## Peptidyl-prolyl cis-trans isomerase 9 (cyn-9), Caenorhabditis elegans

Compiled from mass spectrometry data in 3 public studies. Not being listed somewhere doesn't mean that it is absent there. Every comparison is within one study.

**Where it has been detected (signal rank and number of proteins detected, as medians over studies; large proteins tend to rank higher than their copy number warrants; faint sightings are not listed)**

gonad: no. 1500 of 2500 (1 study)
whole body: no. 2800 of 5700 (2 studies, 2100 to 3500)

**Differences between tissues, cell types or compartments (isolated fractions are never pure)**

Caenorhabditis elegans | gonad vs intestine, tissue pooled from five worms | quantified only in gonad, 5 worms (n=4)